**Bex1 Protein BEX1-like in Rattus norvegicus**

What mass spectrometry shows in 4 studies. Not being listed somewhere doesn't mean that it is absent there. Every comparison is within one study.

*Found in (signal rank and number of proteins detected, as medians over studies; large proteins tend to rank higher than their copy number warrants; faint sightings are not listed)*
  INS-1 832/13 cells | no. 1800 of 3200 (1 study)
  INS-1E cells | no. 3500 of 10000 (1 study)
  INS-1 cells | no. 2700 of 4600 (1 study)
  primitive heart tube | no. 4100 of 7100 (1 study)
  heart primordium | no. 4500 of 7200 (1 study)

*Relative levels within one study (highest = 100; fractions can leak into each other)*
  fractions of INS-1E cells: cytoplasm 100, whole 48, membranes 28, nucleus 24

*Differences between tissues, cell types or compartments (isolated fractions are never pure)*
  membrane fraction vs total lysate, in Rattus norvegicus INS-1E cells: 2.1-fold lower (n=3)
  nucleus vs total lysate, in Rattus norvegicus INS-1E cells: 2.1-fold lower (n=3)